Schizosaccharomyces pombe gto2 Glutathione S-transferase omega-like 2

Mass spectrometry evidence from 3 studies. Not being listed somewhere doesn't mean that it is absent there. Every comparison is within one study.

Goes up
- thiamine (4 h, slp1 repression) vs 0 h, in fission yeast p41-nmt1:slp1 cells grown in EMM: 1.5x (n=4)
- thiamine (5 h, slp1 repression) vs 0 h, in fission yeast p41-nmt1:slp1 cells grown in EMM: 1.6x (n=4)
- thiamine (6 h, slp1 repression) vs 0 h, in fission yeast p41-nmt1:slp1 cells grown in EMM: 1.9x (n=4)
- phosphate-free medium for 4 h vs before starvation, in Schizosaccharomyces pombe whole-cell lysates: 1.4x
- phosphate-free medium for 8 h vs before starvation, in Schizosaccharomyces pombe whole-cell lysates: 2.3x
- phosphate-free medium for 12 h vs before starvation, in Schizosaccharomyces pombe whole-cell lysates: 2.7x
- phosphate-free medium for 24 h vs before starvation, in Schizosaccharomyces pombe whole-cell lysates: 3.3x
- phosphate starvation for 12 h vs phosphate-replete medium, in culture medium of Schizosaccharomyces pombe cells grown in defined synthetic medium for 12 h: 5.1x (n=3)